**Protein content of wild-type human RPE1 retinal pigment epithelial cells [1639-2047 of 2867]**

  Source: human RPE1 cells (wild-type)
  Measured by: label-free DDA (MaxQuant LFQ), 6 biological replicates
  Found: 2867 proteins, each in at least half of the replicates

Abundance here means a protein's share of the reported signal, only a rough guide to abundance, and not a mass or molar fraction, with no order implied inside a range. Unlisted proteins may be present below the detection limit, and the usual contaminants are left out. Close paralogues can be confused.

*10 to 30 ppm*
  AARSD1
  AASDHPPT
  ABCF3
  ABI2
  ACOT13
  ACP2
  ACTBL2
  ACTR10
  ADAM9
  ADD1
  ADISSP
  ADPRS
  AGPS
  ALAD
  ALDH16A1
  ALDH3A2
  ALDOC
  ANKLE2
  AP1B1
  AP1M1
  AP3M1
  API5
  APOL2
  APPL1
  APPL2
  ARPC1A
  ATOX1
  ATP5MF
  ATP5MF-PTCD1
  ATP5MJ
  ATP6V1H
  ATXN10
  ATXN2
  AXL
  B2M
  BCCIP
  BCR
  BDH2
  BID
  BIN1
  BRD4
  BUD31
  BZW2
  C11orf98
  C12orf57
  CAMK2G
  CC2D1A
  CCDC50
  CCDC6
  CCDC93
  CDK2
  CDK4
  CDK5
  CENPE
  CHMP2B
  CHORDC1
  CHP1
  CIAO1
  CIAO2B
  CIAPIN1
  CLINT1
  CMC1
  CNBP
  CNOT1
  COA4
  COG1
  COL13A1
  COMMD8
  COPS3
  COPZ1
  COX20
  CPSF3
  CPSF7
  CPT1A
  CSTF2T
  CUL1
  CZIB
  DCK
  DCTN6
  DDX23
  DDX42
  DDX54
  DENR
  DHCR24
  DHRS4
  DIAPH1
  DIS3L2
  DNAAF10
  DNAJC11
  DNAJC13
  DNMT1
  DR1
  DRAP1
  DRG1
  DSG2
  DSP
  DTD1
  DYNC1LI2
  DYNLT1
  EBNA1BP2
  EEF1E1
  EFL1
  EIF2B3
  EIF3K
  EMC2
  ERAP1
  ERCC6
  ESF1
  ESYT2
  EXOC1
  EXOSC3
  EXOSC4
  EXOSC6
  FAHD1
  FAM162A
  FAM3C
  FAM98A
  FBN1
  FHOD1
  FIP1L1
  FKBP2
  FLOT2
  FTSJ3
  GADD45GIP1
  GALNT7
  GAMT
  GAPVD1
  GATAD2B
  GBF1
  GCC2
  GFM1
  GGH
  GIGYF2
  GIT1
  GIT2
  GMPPA
  GMPR2
  GNAQ
  GNL1
  GOLGA4
  GPNMB
  GTF2F1
  GTPBP4
  GUK1
  GYS1
  H1-10
  HBS1L
  HECTD1
  HHIP
  HIBCH
  HINT2
  HLA-B
  HMBS
  HNRNPH2
  HOOK3
  HRAS
  HSD17B12
  HSPA14
  IDH3G
  IGBP1
  IK
  ILKAP
  ILVBL
  INPPL1
  IPO4
  ITGA5
  IWS1
  KGD4
  KPNA1
  KPNA6
  LIMCH1
  LPIN1
  LRRC40
  LRRFIP2
  LSM1
  LSM12
  LSM4
  LSS
  MAN2B1
  MAP2K1
  MEAK7
  METTL26
  MICOS13
  MOV10
  MRPL1
  MRPL16
  MRPL18
  MRPL2
  MRPL21
  MRPL22
  MRPL24
  MRPL27
  MRPL28
  MRPL3
  MRPL33
  MRPL34
  MRPL41
  MRPL50
  MRPL51
  MRPL55
  MRPL58
  MRPL9
  MRPS16
  MRPS18B
  MRPS26
  MRPS33
  MRPS7
  MSH2
  MTREX
  MYO1B
  NAE1
  NAPG
  NCAPD2
  NCKAP1
  NDUFA10
  NDUFA8
  NDUFA9
  NDUFAF3
  NDUFB6
  NDUFB7
  NDUFS4
  NDUFS6
  NDUFV2
  NEFM/INA
  NEMF
  NEU1
  NFKB2
  NHLRC2
  NLN
  NOMO1/NOMO2/NOMO3
  NPC2
  NUBP2
  NUDCD2
  NUFIP2
  NUP133
  NUP205
  NUP88
  OGA
  OPA1
  OPTN
  PABPN1
  PACS1
  PAFAH1B1
  PCM1
  PDCD11
  PDCD4
  PDXDC1
  PES1
  PGP
  PHLDB1
  PLBD2
  PLD3
  PMM2
  PNPLA6
  POFUT2
  POLE3
  POLR2C
  POLR2L
  POP1
  PPAT
  PPID
  PPIL1
  PPM1F
  PPP1CC
  PPP1R2B/PPP1R2
  PPP1R9B
  PPP4R1
  PPP6R1
  PQBP1
  PRCP
  PRKAA1
  PRKRA
  PRMT5
  PRPF3
  PRPF4
  PRPF40A
  PRPSAP1
  PRPSAP2
  PRRC2A
  PSMB10
  PSMF1
  PTMS
  PTPMT1
  PTPN23
  PURB
  PVR
  PXDN
  PYM1
  RAB13
  RAB21
  RAB34
  RAB6A
  RABEP2
  RAD21
  RAPH1
  RAVER1
  RB1CC1
  RBM12
  RBM8A
  RBP1
  RFC2
  RHOT2
  RIC8A
  RMDN1
  RNASEH2A
  RNF40
  ROCK1
  ROMO1
  RPL26L1
  RPP30
  RPRD1B
  RRAS2
  RRP9
  S100A9
  SAMHD1
  SAR1A/SAR1B
  SART1
  SCRIB
  SCYL1
  SDF4
  SEC16A
  SEPTIN8
  SH3KBP1
  SHTN1
  SLC1A5
  SLC25A11
  SLC25A4
  SLFN5
  SLTM
  SMAD4
  SMARCE1
  SMPD1
  SNAP23
  SNX17
  SNX9
  SOD2
  SP100
  SPATS2
  SPATS2L
  SPECC1
  SPTLC1
  SRP19
  SRSF5
  STAT1
  STAT3
  STAT6
  STAU2
  STK31
  STK39
  STRN3
  SUCLA2
  SUPT4H1
  SUPT5H
  SWAP70
  SYAP1
  TACO1
  TAX1BP3
  TBC1D13
  TBC1D4
  TBCD
  TBL3
  TCOF1
  TGFB2
  THYN1
  TIGAR
  TIMM44
  TIMM8A
  TIMM8B
  TIMM9
  TJP2
  TMA16
  TMTC3
  TMX3
  TNKS1BP1
  TOLLIP
  TOMM5
  TOP2B
  TP53BP1
  TP53I3
  TPMT
  TSR1
  TST
  TXNDC12
  TXNDC9
  TXNRD2
  UBA5
  UBE2Z
  UBQLN2
  UBTD1
  UCHL3
  UFD1
  UROD
  USP15
  USP9X
  VAC14
  VAPB
  VPS26A
  VPS29
  VPS4B
  WASF2
  WBP11
  WDR36
  XRCC1
  YLPM1
  ZC3H15
  ZFR
  ZNF326
  ZNF579
  ZW10